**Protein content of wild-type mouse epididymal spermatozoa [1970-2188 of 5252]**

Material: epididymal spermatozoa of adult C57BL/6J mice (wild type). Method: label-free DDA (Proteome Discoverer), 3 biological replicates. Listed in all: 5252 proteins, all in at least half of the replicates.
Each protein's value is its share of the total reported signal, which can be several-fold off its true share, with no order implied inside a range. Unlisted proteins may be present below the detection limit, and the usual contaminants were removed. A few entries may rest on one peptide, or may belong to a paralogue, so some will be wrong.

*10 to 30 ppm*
2200002J24Rik; 2310061I04Rik; Abcb7; Abcb8; Abraxas2; Acad11; Acot10; Acsf3; Acta1; Adsl; Aimp2; Ak4; Akap14; Ankef1; Ano10; Anxa3; Arhgef3; Arl3; Arl6ip1; Arpc1a; Arpc5; Atp6v0a1; B2m; Bpifa3; Cap2; Capn1; Cars2; Catip.
Ccdc7b; Cdkl1; Ces1c; Cfap299; Cfap61; Cisd2; Clgn; Clint1; Cops6; Cops8; Copz1; Coq3; Coq6; Cptp; Cr1l; Cryl1; Cryzl2; Cspp1; Ctsc; Cyrib; Dctn1; Ddx39b; Dhx15; Dpp9; Dpysl2; Drc3; Eddm3b; Efcab3.
Ehd2; Eif3g; Emc2; Erlec1; Ermp1; Ero1a; F11r; Fabp5; Fads1; Fcgbp; Fer; Fkbp3; Fkbp5; Flnc; Flot1; Fmo3; Fmo5; Frzb; Ftl1; Fus; Gart; Gclm; Ggt7; Glrx3; Gnaq; Golt1b; Grk3; Grk4.
Gsta4; Gys1; H1-1; H1f6; Hars1; Hars2; Hbq1b; Hcls1; Hint3; Hmgb2; Hnrnpc; Iah1; Isca2; Lipg; Lrguk; Lrrc51; Ly6a; Lyrm4; Mdh1b; Mecp2; Metap2; Mindy3; Mmab; Morn3; Mroh8; Mtnd1; Mtnd4; Myl12a.
Nap1l1; Nap1l4; Nars1; Nasp; Nfu1; Nipsnap1; Nkx3-2; Nme3; Nme4; Nono; Nudt13; Nudt3; Nup210; Pafah1b1; Pafah1b2; Paics; Pak2; Pate7; Pbp2; Pcbp2; Pfkfb3; Pgrmc2; Pigk; Pip5kl1; Pithd1; Plp2; Pnpo; Pnpt1.
Potegl; Ppp2r1b; Ppp2r5a; Prrc1; Psip1; Psme4; Ptrh2; Uncharacterized protein C3orf20 homolog (Q8CDN1); Rab5a; Rabggtb; Rala; Rap1b; Rgn; Rnase12; Rpl19; Rpl31; Rpl32; Rpl35a; Rpl37a; Rpl38; Rplp2; Rps6; Rsph10b; Rsph14; Ruvbl1; Ruvbl2; Samhd1; Sdf4.
Selenbp1; Sepsecs; Sh3bgrl; Sirt5; Slc16a1; Slc22a16; Slc25a22; Slc25a25; Slc6a6; Slco6c1; Snap23; Snrpd3; Spata19; Spata31d1d; Spata32; Spcs1; Spcs3; Spint3; Suco; Surf1; Synj2bp; Tecpr1; Tex47; Tm9sf4; Tmem11; Tmem205; Tmem256; Tmem43.
Tmem65; Tmem89; Tmprss12; Tmx1; Tsbp1; Tsn; Tspan6; Ttll12; Tyw5; Ubac1; Ube2v2; Ubxn1; Ufd1; Uqcr11; Vkorc1l1; Vsx2; Wars2; Wbp2nl; Wfdc8; Yars1; Yars2; Ywhah; Zmynd12.